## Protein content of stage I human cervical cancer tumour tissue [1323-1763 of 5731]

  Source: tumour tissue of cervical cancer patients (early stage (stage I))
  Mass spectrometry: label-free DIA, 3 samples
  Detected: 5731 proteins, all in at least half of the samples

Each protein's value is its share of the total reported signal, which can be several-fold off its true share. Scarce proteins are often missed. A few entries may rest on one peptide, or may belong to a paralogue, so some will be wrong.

INPP1 (Inositol polyphosphate 1-phosphatase): 97 ppm; THBD (Thrombomodulin): 97 ppm; NDUFB6 (NADH dehydrogenase [ubiquinone] 1 beta subcomplex subunit 6): 97 ppm; COPE (Coatomer subunit epsilon): 97 ppm; TWF2 (Twinfilin-2): 97 ppm; NAA15 (N-alpha-acetyltransferase 15, NatA auxiliary subunit): 97 ppm; TAP2 (Antigen peptide transporter 2): 97 ppm; NDUFA10 (NADH dehydrogenase [ubiquinone] 1 alpha subcomplex subunit 10, mitochondrial): 96 ppm; TNFAIP8 (Tumor necrosis factor alpha-induced protein 8): 96 ppm; ENSG00000183684: 96 ppm; IPO5 (Importin-5): 96 ppm; CP (Ceruloplasmin): 96 ppm; AHCYL2 (Adenosylhomocysteinase 3): 96 ppm; TSPO (Translocator protein): 96 ppm; CYFIP1 (Cytoplasmic FMR1-interacting protein 1): 96 ppm; GCSH (Glycine cleavage system H protein, mitochondrial): 96 ppm; MYO1D (Unconventional myosin-Id): 96 ppm; MCTS1 (Malignant T-cell-amplified sequence 1): 96 ppm.
TPR (Nucleoprotein TPR): 96 ppm; CLIC4 (Chloride intracellular channel protein 4): 96 ppm; TMSB4X (Thymosin beta-4): 96 ppm; ECM1 (Extracellular matrix protein 1): 95 ppm; CFI (Complement factor I): 95 ppm; BST2 (Bone marrow stromal antigen 2): 95 ppm; SPCS2 (Signal peptidase complex subunit 2): 95 ppm; UBA2 (SUMO-activating enzyme subunit 2): 95 ppm; LRG1 (Leucine-rich alpha-2-glycoprotein): 95 ppm; PSMC6 (26S proteasome regulatory subunit 10B): 95 ppm; RPA3 (Replication protein A 14 kDa subunit): 95 ppm; LSM5 (U6 snRNA-associated Sm-like protein LSm5): 95 ppm; CD99 (CD99 antigen): 95 ppm; HNRNPH3 (Heterogeneous nuclear ribonucleoprotein H3): 95 ppm; STAU1 (Double-stranded RNA-binding protein Staufen homolog 1): 95 ppm; PSMD12 (26S proteasome non-ATPase regulatory subunit 12): 95 ppm; TBL2 (Transducin beta-like protein 2): 95 ppm; SF3B1 (Splicing factor 3B subunit 1): 95 ppm.
DCTPP1 (dCTP pyrophosphatase 1): 94 ppm; LSM8 (U6 snRNA-associated Sm-like protein LSm8): 94 ppm; ALCAM (CD166 antigen): 94 ppm; PDHB (Pyruvate dehydrogenase E1 component subunit beta, mitochondrial): 94 ppm; PPIL1 (Peptidyl-prolyl cis-trans isomerase-like 1): 94 ppm; APOA4 (Apolipoprotein A-IV): 94 ppm; PDHA1 (Pyruvate dehydrogenase E1 component subunit alpha, somatic form, mitochondrial): 94 ppm; EIF3M (Eukaryotic translation initiation factor 3 subunit M): 94 ppm; FHL2 (Four and a half LIM domains protein 2): 94 ppm; RO60 (RNA-binding protein RO60): 94 ppm; EIF4G1 (Eukaryotic translation initiation factor 4 gamma 1): 94 ppm; MAPK3 (Mitogen-activated protein kinase 3): 94 ppm; HACD3 (Very-long-chain (3R)-3-hydroxyacyl-CoA dehydratase 3): 94 ppm; CRIP1 (Cysteine-rich protein 1): 94 ppm; STK26 (Serine/threonine-protein kinase 26): 94 ppm; NDUFS8 (NADH dehydrogenase [ubiquinone] iron-sulfur protein 8, mitochondrial): 94 ppm; CYRIB (CYFIP-related Rac1 interactor B): 93 ppm; GSPT1 (Eukaryotic peptide chain release factor GTP-binding subunit ERF3A): 93 ppm.
ARPC5L (Actin-related protein 2/3 complex subunit 5-like protein): 93 ppm; LTF (Lactotransferrin): 93 ppm; RNASET2 (Ribonuclease T2): 93 ppm; ETHE1 (Persulfide dioxygenase ETHE1, mitochondrial): 93 ppm; APOE (Apolipoprotein E): 93 ppm; ERGIC1 (Endoplasmic reticulum-Golgi intermediate compartment protein 1): 93 ppm; ELAVL1 (ELAV-like protein 1): 93 ppm; SERPINF2 (Alpha-2-antiplasmin): 93 ppm; SRPRB (Signal recognition particle receptor subunit beta): 93 ppm; DSG3 (Desmoglein-3): 93 ppm; SDHB (Succinate dehydrogenase [ubiquinone] iron-sulfur subunit, mitochondrial): 93 ppm; ATP5F1E (ATP synthase F(1) complex subunit epsilon, mitochondrial): 92 ppm; PSMD4 (26S proteasome non-ATPase regulatory subunit 4): 92 ppm; IGHV5-51 (Immunoglobulin heavy variable 5-51): 92 ppm; PRG2 (Bone marrow proteoglycan): 92 ppm; MTMR2 (Phosphatidylinositol-3,5-bisphosphate 3-phosphatase MTMR2): 92 ppm; IGLV3-10 (Immunoglobulin lambda variable 3-10): 92 ppm; LSP1 (Lymphocyte-specific protein 1): 92 ppm.
PDCD6IP (Programmed cell death 6-interacting protein): 92 ppm; TOMM70 (Mitochondrial import receptor subunit TOM70): 91 ppm; HINT2 (Adenosine 5'-monophosphoramidase HINT2): 91 ppm; TMEM43 (Transmembrane protein 43): 91 ppm; RAB23 (Ras-related protein Rab-23): 91 ppm; NDUFB4 (NADH dehydrogenase [ubiquinone] 1 beta subcomplex subunit 4): 91 ppm; ENSG00000275395: 91 ppm; PFKP (ATP-dependent 6-phosphofructokinase, platelet type): 91 ppm; QARS1 (Glutamine--tRNA ligase): 91 ppm; NAPRT (Nicotinate phosphoribosyltransferase): 91 ppm; RAB21 (Ras-related protein Rab-21): 91 ppm; PPP1R12A (Protein phosphatase 1 regulatory subunit 12A): 90 ppm; CPSF6 (Cleavage and polyadenylation specificity factor subunit 6): 90 ppm; CYB5B (Cytochrome b5 type B): 90 ppm; SEC23B (Protein transport protein Sec23B): 90 ppm; SAE1 (SUMO-activating enzyme subunit 1): 90 ppm; ENSG00000255526: 90 ppm; DFFB (DNA fragmentation factor subunit beta): 90 ppm.
TMEM87A (Transmembrane protein 87A): 90 ppm; CTSZ (Cathepsin Z): 90 ppm; TOR1AIP1 (Torsin-1A-interacting protein 1): 90 ppm; NDUFB8 (NADH dehydrogenase [ubiquinone] 1 beta subcomplex subunit 8, mitochondrial): 90 ppm; CSNK2A1 (Casein kinase II subunit alpha): 90 ppm; NCKAP1L (Nck-associated protein 1-like): 90 ppm; SRSF9 (Serine/arginine-rich splicing factor 9): 90 ppm; ASB15 (Ankyrin repeat and SOCS box protein 15): 90 ppm; GCDH (Glutaryl-CoA dehydrogenase, mitochondrial): 89 ppm; ENSG00000171863: 89 ppm; TNPO1 (Transportin-1): 89 ppm; TRMT5 (tRNA (guanine(37)-N(1))-methyltransferase): 89 ppm; PTGDS (Prostaglandin-H2 D-isomerase): 89 ppm; AP3D1 (AP-3 complex subunit delta-1): 89 ppm; FBL (rRNA 2'-O-methyltransferase fibrillarin): 89 ppm; PSMC5 (26S proteasome regulatory subunit 8): 89 ppm; PAFAH1B2 (Platelet-activating factor acetylhydrolase IB subunit alpha2): 89 ppm; COPS8 (COP9 signalosome complex subunit 8): 89 ppm.
MMP10 (Stromelysin-2): 89 ppm; SF3B6 (Splicing factor 3B subunit 6): 88 ppm; ENSG00000041982: 88 ppm; ASCC3 (Activating signal cointegrator 1 complex subunit 3): 88 ppm; TMX1 (Thioredoxin-related transmembrane protein 1): 88 ppm; MYH10 (Myosin-10): 88 ppm; AP1M2 (AP-1 complex subunit mu-2): 88 ppm; ADSS2 (Adenylosuccinate synthetase isozyme 2): 88 ppm; GMFG (Glia maturation factor gamma): 88 ppm; CSDE1 (Cold shock domain-containing protein E1): 88 ppm; BACC1 (BPTF-associated chromatin complex component 1): 87 ppm; DPY30 (Protein dpy-30 homolog): 87 ppm; NT5E (5'-nucleotidase): 87 ppm; NNMT (Nicotinamide N-methyltransferase): 87 ppm; CRYAB (Alpha-crystallin B chain): 87 ppm; LRP1 (Prolow-density lipoprotein receptor-related protein 1): 87 ppm; IMPDH2 (Inosine-5'-monophosphate dehydrogenase 2): 87 ppm; PDAP1 (28 kDa heat- and acid-stable phosphoprotein): 87 ppm.
DHCR24 (Delta(24)-sterol reductase): 87 ppm; MYO1G (Unconventional myosin-Ig): 87 ppm; BPNT1 (3'(2'),5'-bisphosphate nucleotidase 1): 87 ppm; NDUFB2 (NADH dehydrogenase [ubiquinone] 1 beta subcomplex subunit 2, mitochondrial): 86 ppm; CBR3 (Carbonyl reductase [NADPH] 3): 86 ppm; SURF4 (Surfeit locus protein 4): 86 ppm; DSC2 (Desmocollin-2): 86 ppm; VBP1 (Prefoldin subunit 3): 86 ppm; ZNF207 (BUB3-interacting and GLEBS motif-containing protein ZNF207): 86 ppm; RTN3 (Reticulon-3): 86 ppm; GBP6 (Guanylate-binding protein 6): 86 ppm; SH3GLB1 (Endophilin-B1): 86 ppm; SNRPD1 (Small nuclear ribonucleoprotein Sm D1): 86 ppm; PRRC1 (Protein PRRC1): 86 ppm; PCYT1A (Choline-phosphate cytidylyltransferase A): 86 ppm; NQO2 (Ribosyldihydronicotinamide dehydrogenase [quinone]): 86 ppm; COA6 (Cytochrome c oxidase assembly factor 6 homolog): 86 ppm; SCPEP1 (Retinoid-inducible serine carboxypeptidase): 86 ppm.
CCAR2 (Cell cycle and apoptosis regulator protein 2): 86 ppm; C1QA (Complement C1q subcomponent subunit A): 86 ppm; CLTB (Clathrin light chain B): 85 ppm; PSMD7 (26S proteasome non-ATPase regulatory subunit 7): 85 ppm; RFX1 (MHC class II regulatory factor RFX1): 85 ppm; ENSG00000270800: 85 ppm; CALML5 (Calmodulin-like protein 5): 85 ppm; ACO1 (Cytoplasmic aconitate hydratase): 85 ppm; STRN3 (Striatin-3): 85 ppm; NT5DC1 (5'-nucleotidase domain-containing protein 1): 85 ppm; EPPK1 (Epiplakin): 85 ppm; LGALS9 (Galectin-9): 85 ppm; CORO1B (Coronin-1B): 85 ppm; HIF1AN (Hypoxia-inducible factor 1-alpha inhibitor): 85 ppm; EIF3E (Eukaryotic translation initiation factor 3 subunit E): 85 ppm; TES (Testin): 85 ppm; DCTN1 (Dynactin subunit 1): 85 ppm; TSN (Translin): 84 ppm.
EML4 (Echinoderm microtubule-associated protein-like 4): 84 ppm; RAP1A (Ras-related protein Rap-1A): 84 ppm; CSNK2B (Casein kinase II subunit beta): 84 ppm; SAFB (Scaffold attachment factor B1): 84 ppm; BUB3 (Mitotic checkpoint protein BUB3): 84 ppm; TIMP1 (Metalloproteinase inhibitor 1): 84 ppm; XPNPEP1 (Xaa-Pro aminopeptidase 1): 84 ppm; YBX3 (Y-box-binding protein 3): 84 ppm; ITIH4 (Inter-alpha-trypsin inhibitor heavy chain H4): 84 ppm; DLAT (Dihydrolipoyllysine-residue acetyltransferase component of pyruvate dehydrogenase complex, mitochondrial): 84 ppm; HIBADH (3-hydroxyisobutyrate dehydrogenase, mitochondrial): 84 ppm; TRIM56 (E3 ubiquitin-protein ligase TRIM56): 83 ppm; SCFD2 (Sec1 family domain-containing protein 2): 83 ppm; ENSG00000147403: 83 ppm; PFKM (ATP-dependent 6-phosphofructokinase, muscle type): 83 ppm; PSMF1 (Proteasome inhibitor PI31 subunit): 83 ppm; EIF5B (Eukaryotic translation initiation factor 5B): 83 ppm; GCHFR (GTP cyclohydrolase 1 feedback regulatory protein): 83 ppm.
CNOT1 (CCR4-NOT transcription complex subunit 1): 83 ppm; GPD1L (Glycerol-3-phosphate dehydrogenase 1-like protein): 83 ppm; NID1 (Nidogen-1): 83 ppm; INTS13 (Integrator complex subunit 13): 83 ppm; CDC5L (Cell division cycle 5-like protein): 83 ppm; TOP1 (DNA topoisomerase 1): 82 ppm; MVK (Mevalonate kinase): 82 ppm; NDUFV1 (NADH dehydrogenase [ubiquinone] flavoprotein 1, mitochondrial): 82 ppm; EIF3G (Eukaryotic translation initiation factor 3 subunit G): 82 ppm; RMDN1 (Regulator of microtubule dynamics protein 1): 82 ppm; TPD52 (Tumor protein D52): 82 ppm; ACSL3 (Fatty acid CoA ligase Acsl3): 82 ppm; SPTBN2 (Spectrin beta chain, non-erythrocytic 2): 82 ppm; NDUFA3 (NADH dehydrogenase [ubiquinone] 1 alpha subcomplex subunit 3): 82 ppm; UBE2K (Ubiquitin-conjugating enzyme E2 K): 82 ppm; PPA2 (Inorganic pyrophosphatase 2, mitochondrial): 82 ppm; ZNF638 (Zinc finger protein 638): 82 ppm; UCHL1 (Ubiquitin carboxyl-terminal hydrolase isozyme L1): 81 ppm.
MTAP (S-methyl-5'-thioadenosine phosphorylase): 81 ppm; TARDBP (TAR DNA-binding protein 43): 81 ppm; SRC (Proto-oncogene tyrosine-protein kinase Src): 81 ppm; TBC1D4 (TBC1 domain family member 4): 81 ppm; HIBCH (3-hydroxyisobutyryl-CoA hydrolase, mitochondrial): 81 ppm; SH3PXD2B (SH3 and PX domain-containing protein 2B): 81 ppm; VARS1 (Valine--tRNA ligase): 81 ppm; MOB1B/MOB1A (MOB kinase activator 1B): 81 ppm; PPP6R2 (Serine/threonine-protein phosphatase 6 regulatory subunit 2): 81 ppm; UBE2A (Ubiquitin-conjugating enzyme E2 A): 81 ppm; EIF2B1 (Translation initiation factor eIF2B subunit alpha): 81 ppm; API5 (Apoptosis inhibitor 5): 81 ppm; PFDN6 (Prefoldin subunit 6): 81 ppm; SRSF10 (Serine/arginine-rich splicing factor 10): 81 ppm; DNAAF5 (Dynein axonemal assembly factor 5): 81 ppm; SMAP (Small acidic protein): 81 ppm; SF3A1 (Splicing factor 3A subunit 1): 81 ppm; DSG2 (Desmoglein-2): 81 ppm.
PAIP1 (Polyadenylate-binding protein-interacting protein 1): 81 ppm; CES1 (Liver carboxylesterase 1): 81 ppm; HNRNPUL1 (Heterogeneous nuclear ribonucleoprotein U-like protein 1): 81 ppm; PSMD8 (26S proteasome non-ATPase regulatory subunit 8): 81 ppm; ENTPD1 (Ectonucleoside triphosphate diphosphohydrolase 1): 80 ppm; HNRNPH2 (Heterogeneous nuclear ribonucleoprotein H2): 80 ppm; CCDC6 (Coiled-coil domain-containing protein 6): 80 ppm; TIGAR (Fructose-2,6-bisphosphatase TIGAR): 80 ppm; RER1 (Protein RER1): 80 ppm; RIPK1 (Receptor-interacting serine/threonine-protein kinase 1): 80 ppm; AK3 (GTP:AMP phosphotransferase AK3, mitochondrial): 80 ppm; DTX3L (E3 ubiquitin-protein ligase DTX3L): 80 ppm; XPO7 (Exportin-7): 80 ppm; GFUS (GDP-L-fucose synthase): 80 ppm; CDC37L1 (Hsp90 co-chaperone Cdc37-like 1): 80 ppm; PCOLCE (Procollagen C-endopeptidase enhancer 1): 80 ppm; TADA2B (Transcriptional adapter 2-beta): 80 ppm; HSDL2 (Hydroxysteroid dehydrogenase-like protein 2): 79 ppm.
PSMB7 (Proteasome subunit beta type-7): 79 ppm; H1-10 (Histone H1.10): 79 ppm; SFXN1 (Sideroflexin-1): 79 ppm; SNAP23 (Synaptosomal-associated protein 23): 79 ppm; APOL2 (Apolipoprotein L2): 79 ppm; WASF2 (Actin-binding protein WASF2): 79 ppm; VPS29 (Vacuolar protein sorting-associated protein 29): 79 ppm; NIBAN1 (Protein Niban 1): 79 ppm; MMP11 (Stromelysin-3): 79 ppm; FKBP5 (Peptidyl-prolyl cis-trans isomerase FKBP5): 79 ppm; ADD1 (Alpha-adducin): 79 ppm; GPS1 (COP9 signalosome complex subunit 1): 79 ppm; SRPRA (Signal recognition particle receptor subunit alpha): 79 ppm; TMEM205 (Transmembrane protein 205): 79 ppm; UBE2L6 (Ubiquitin/ISG15-conjugating enzyme E2 L6): 79 ppm; CHMP5 (Charged multivesicular body protein 5): 79 ppm; APEH (Acylamino-acid-releasing enzyme): 79 ppm; USO1 (General vesicular transport factor p115): 79 ppm.
PKP3 (Plakophilin-3): 79 ppm; SRM (Spermidine synthase): 78 ppm; GATM (Glycine amidinotransferase, mitochondrial): 78 ppm; TST (Thiosulfate sulfurtransferase): 78 ppm; HAT1 (Histone acetyltransferase type B catalytic subunit): 78 ppm; DUSP23 (Dual specificity protein phosphatase 23): 78 ppm; RCC1 (Regulator of chromosome condensation): 78 ppm; UMPS (Uridine 5'-monophosphate synthase): 78 ppm; HSBP1 (Heat shock factor-binding protein 1): 78 ppm; ENSG00000262660: 78 ppm; USP14 (Ubiquitin carboxyl-terminal hydrolase 14): 78 ppm; H1-1 (Histone H1.1): 78 ppm; SON (Protein SON): 78 ppm; NPLOC4 (Nuclear protein localization protein 4 homolog): 78 ppm; ENSG00000103351: 78 ppm; MINDY3 (Ubiquitin carboxyl-terminal hydrolase MINDY-3): 78 ppm; PPL (Periplakin): 77 ppm; CAD (Multifunctional protein CAD): 77 ppm.
PDCD4 (Programmed cell death protein 4): 77 ppm; PSMB3 (Proteasome subunit beta type-3): 77 ppm; KTN1 (Kinectin): 77 ppm; ALDH6A1 (Methylmalonate-semialdehyde/malonate-semialdehyde dehydrogenase [acylating], mitochondrial): 77 ppm; STT3B (Dolichyl-diphosphooligosaccharide--protein glycosyltransferase subunit STT3B): 77 ppm; SNX2 (Sorting nexin-2): 77 ppm; TMED5 (Transmembrane emp24 domain-containing protein 5): 77 ppm; MYOF (Myoferlin): 77 ppm; LETM1 (Mitochondrial proton/calcium exchanger protein): 77 ppm; EPB41L2 (Band 4.1-like protein 2): 77 ppm; BAX (Apoptosis regulator BAX): 77 ppm; FARSB (Phenylalanine--tRNA ligase beta subunit): 77 ppm; GYG1 (Glycogenin-1): 76 ppm; HEBP1 (Heme-binding protein 1): 76 ppm; NSUN2 (RNA cytosine C(5)-methyltransferase NSUN2): 76 ppm; RAB1A (Ras-related protein Rab-1A): 76 ppm; DYNC1LI2 (Cytoplasmic dynein 1 light intermediate chain 2): 76 ppm; TBL1XR1 (F-box-like/WD repeat-containing protein TBL1XR1): 76 ppm.
PRKAR2A (cAMP-dependent protein kinase type II-alpha regulatory subunit): 76 ppm; ENAH (Protein enabled homolog): 76 ppm; IDO1 (Indoleamine 2,3-dioxygenase 1): 76 ppm; CSTF2 (Cleavage stimulation factor subunit 2): 76 ppm; APOD (Apolipoprotein D): 76 ppm; ZNF428 (Zinc finger protein 428): 76 ppm; STX7 (Syntaxin-7): 76 ppm; PLP2 (Proteolipid protein 2): 76 ppm; FOXK1 (Forkhead box protein K1): 76 ppm; SBDS (Ribosome maturation protein SBDS): 76 ppm; PSMC1 (26S proteasome regulatory subunit 4): 76 ppm; ENSG00000211450: 76 ppm; UBE2D4/UBE2D1 (Ubiquitin-conjugating enzyme E2 D4): 76 ppm; SRRM2 (Serine/arginine repetitive matrix protein 2): 76 ppm; NUDC (Nuclear migration protein nudC): 75 ppm; ATF7IP (Activating transcription factor 7-interacting protein 1): 75 ppm; PAXX (Protein PAXX): 75 ppm; DIABLO (Diablo IAP-binding mitochondrial protein): 75 ppm.
RAB5B (Ras-related protein Rab-5B): 75 ppm; UNC93B1 (Protein unc-93 homolog B1): 75 ppm; VPS4B (Vacuolar protein sorting-associated protein 4B): 75 ppm; EIF1 (Eukaryotic translation initiation factor 1): 75 ppm; PPT1 (Palmitoyl-protein thioesterase 1): 75 ppm; PICALM (Phosphatidylinositol-binding clathrin assembly protein): 75 ppm; PTGFRN (Prostaglandin F2 receptor negative regulator): 75 ppm; GPHN (Gephyrin): 75 ppm; UBXN1 (UBX domain-containing protein 1): 74 ppm; POLR2B (DNA-directed RNA polymerase II subunit RPB2): 74 ppm; VAMP3 (Vesicle-associated membrane protein 3): 74 ppm; AP3S1 (AP-3 complex subunit sigma-1): 74 ppm; GMPPB (Mannose-1-phosphate guanylyltransferase catalytic subunit beta): 74 ppm; S100P (Protein S100-P): 74 ppm; PPIG (Peptidyl-prolyl cis-trans isomerase G): 74 ppm; PSMD5 (26S proteasome non-ATPase regulatory subunit 5): 74 ppm; ENSG00000120948: 74 ppm; SGTA (Small glutamine-rich tetratricopeptide repeat-containing protein alpha): 74 ppm.
NUP153 (Nuclear pore complex protein Nup153): 74 ppm; PHF5A (PHD finger-like domain-containing protein 5A): 74 ppm; NDUFB11 (NADH dehydrogenase [ubiquinone] 1 beta subcomplex subunit 11, mitochondrial): 74 ppm; PYGM (Glycogen phosphorylase, muscle form): 74 ppm; SRP14 (Signal recognition particle 14 kDa protein): 74 ppm; IFITM3 (Interferon-induced transmembrane protein 3): 74 ppm; KPNA3 (Importin subunit alpha-4): 74 ppm; BTF3L4 (Transcription factor BTF3 homolog 4): 74 ppm; PRPF3 (U4/U6 small nuclear ribonucleoprotein Prp3): 73 ppm; BPNT2 (Golgi-resident adenosine 3',5'-bisphosphate 3'-phosphatase): 73 ppm; DNAJA2 (DnaJ homolog subfamily A member 2): 73 ppm; RPE (Ribulose-phosphate 3-epimerase): 73 ppm; EBP (3-beta-hydroxysteroid-Delta(8),Delta(7)-isomerase): 73 ppm; ACOT13 (Acyl-coenzyme A thioesterase 13): 73 ppm; IMUP (Immortalization up-regulated protein): 73 ppm; SLC1A5 (Neutral amino acid transporter B(0)): 73 ppm; TWF1 (Twinfilin-1): 73 ppm; MTCH2 (Mitochondrial carrier homolog 2): 73 ppm.
ENSG00000084623: 73 ppm; SAMM50 (Sorting and assembly machinery component 50 homolog): 73 ppm; PSMD9 (26S proteasome non-ATPase regulatory subunit 9): 73 ppm; PSAT1 (Phosphoserine aminotransferase): 73 ppm; ATG7 (Ubiquitin-like modifier-activating enzyme ATG7): 73 ppm; CAB39 (Calcium-binding protein 39): 73 ppm; CHMP3 (Charged multivesicular body protein 3): 73 ppm; GNAI3 (Guanine nucleotide-binding protein G(i) subunit alpha-3): 73 ppm; LTBP2 (Latent-transforming growth factor beta-binding protein 2): 73 ppm; LARS1 (Leucine--tRNA ligase, cytoplasmic): 73 ppm; LRRC47 (Leucine-rich repeat-containing protein 47): 73 ppm; ITGAV (Integrin alpha-V): 73 ppm; GGH (Gamma-glutamyl hydrolase): 73 ppm; BAG3 (BAG family molecular chaperone regulator 3): 73 ppm; FUBP3 (Far upstream element-binding protein 3): 73 ppm; SPCS3 (Signal peptidase complex subunit 3): 73 ppm; AEBP1 (Adipocyte enhancer-binding protein 1): 73 ppm; SEC11A (Signal peptidase complex catalytic subunit SEC11A): 72 ppm.
PFDN5 (Prefoldin subunit 5): 72 ppm; RALA (Ras-related protein Ral-A): 72 ppm; SAFB2 (Scaffold attachment factor B2): 72 ppm; FAM162A (Protein FAM162A): 72 ppm; ABI1 (Abl interactor 1): 72 ppm; ENSG00000270467: 72 ppm; PON1 (Serum paraoxonase/arylesterase 1): 72 ppm; CSNK1A1 (Casein kinase I isoform alpha): 72 ppm; IGKV3D-20 (Immunoglobulin kappa variable 3D-20): 72 ppm; NCCRP1 (F-box only protein 50): 72 ppm; ENSG00000211445: 72 ppm; ALDH3A2 (Aldehyde dehydrogenase family 3 member A2): 72 ppm; CTSA (Lysosomal protective protein): 72 ppm; M6PR (Cation-dependent mannose-6-phosphate receptor): 72 ppm; SERPIND1 (Heparin cofactor 2): 72 ppm; ARPC1A (Actin-related protein 2/3 complex subunit 1A): 72 ppm; NIPSNAP3A (Protein NipSnap homolog 3A): 71 ppm; MIX23 (Protein MIX23): 71 ppm.
IST1 (IST1 homolog): 71 ppm; NIPSNAP1 (Protein NipSnap homolog 1): 71 ppm; SFXN3 (Sideroflexin-3): 71 ppm; PQBP1 (Polyglutamine-binding protein 1): 71 ppm; MAGOH (Protein mago nashi homolog): 71 ppm; SMC1A (Structural maintenance of chromosomes protein 1A): 71 ppm; SUPT16H (FACT complex subunit SPT16): 71 ppm; ENSG00000196504: 71 ppm; TOLLIP (Toll-interacting protein): 71 ppm; SCARB2 (Lysosome membrane protein 2): 71 ppm; TIAL1 (Nucleolysin TIAR): 70 ppm; LYPLA2 (Acyl-protein thioesterase 2): 70 ppm; RDH14 (Retinol dehydrogenase 14): 70 ppm; ATP5MJ (ATP synthase F(0) complex subunit j, mitochondrial): 70 ppm; SUMF2 (Inactive C-alpha-formylglycine-generating enzyme 2): 70 ppm; NDUFA13 (NADH dehydrogenase [ubiquinone] 1 alpha subcomplex subunit 13): 70 ppm; PARVA (Alpha-parvin): 70 ppm; NDUFA2 (NADH dehydrogenase [ubiquinone] 1 alpha subcomplex subunit 2): 70 ppm.
AP1G1 (AP-1 complex subunit gamma-1): 70 ppm; MAP2K2 (Dual specificity mitogen-activated protein kinase kinase 2): 70 ppm; PFDN1 (Prefoldin subunit 1): 70 ppm; CNNM4 (Metal transporter CNNM4): 70 ppm; FN3KRP (Ketosamine-3-kinase): 70 ppm; GMFB (Glia maturation factor beta): 70 ppm; HEXB (Beta-hexosaminidase subunit beta): 70 ppm; ITPA (Inosine triphosphate pyrophosphatase): 70 ppm; ALDH3A1 (Aldehyde dehydrogenase, dimeric NADP-preferring): 70 ppm; SUCLA2 (Succinate--CoA ligase [ADP-forming] subunit beta, mitochondrial): 70 ppm; NCKAP1 (Nck-associated protein 1): 70 ppm; EXOSC3 (Exosome complex component RRP40): 70 ppm; PYGL (Glycogen phosphorylase, liver form): 70 ppm; ADAR (Double-stranded RNA-specific adenosine deaminase): 69 ppm; PGAM5 (Serine/threonine-protein phosphatase PGAM5, mitochondrial): 69 ppm; RPL15 (Large ribosomal subunit protein eL15): 69 ppm; GM2A (Ganglioside GM2 activator): 69 ppm; HCLS1 (Hematopoietic lineage cell-specific protein): 69 ppm.
MTDH (Protein LYRIC): 69 ppm; EIF3H (Eukaryotic translation initiation factor 3 subunit H): 69 ppm; ADD3 (Gamma-adducin): 69 ppm; CYB5A (Cytochrome b5): 69 ppm; CZIB (CXXC motif containing zinc binding protein): 69 ppm; SDF2L1 (Stromal cell-derived factor 2-like protein 1): 69 ppm; PRKACB (cAMP-dependent protein kinase catalytic subunit beta): 69 ppm; PDRG1 (p53 and DNA damage-regulated protein 1): 69 ppm; KRT9 (Keratin, type I cytoskeletal 9): 69 ppm; CHTOP (Chromatin target of PRMT1 protein): 69 ppm; DR1 (Protein Dr1): 69 ppm; VPS13C (Intermembrane lipid transfer protein VPS13C): 69 ppm; TTLL12 (Tubulin--tyrosine ligase-like protein 12): 69 ppm; VPS28 (Vacuolar protein sorting-associated protein 28 homolog): 69 ppm; PCBD1 (Pterin-4-alpha-carbinolamine dehydratase): 69 ppm; ATP2B1 (Plasma membrane calcium-transporting ATPase 1): 69 ppm; HIGD1A (HIG1 domain family member 1A, mitochondrial): 69 ppm; CSK (Tyrosine-protein kinase CSK): 68 ppm.
OLFML1 (Olfactomedin-like protein 1): 68 ppm; PRPS2 (Ribose-phosphate pyrophosphokinase 2): 68 ppm; UBE2Z (Ubiquitin-conjugating enzyme E2 Z): 68 ppm; PGM5 (Phosphoglucomutase-like protein 5): 68 ppm; POP1 (Ribonucleases P/MRP protein subunit POP1): 68 ppm; ENSG00000145833: 68 ppm; ATP6V1E1 (V-type proton ATPase subunit E 1): 68 ppm; PITPNA (Phosphatidylinositol transfer protein alpha isoform): 68 ppm; TVP23C (Golgi apparatus membrane protein TVP23 homolog C): 68 ppm.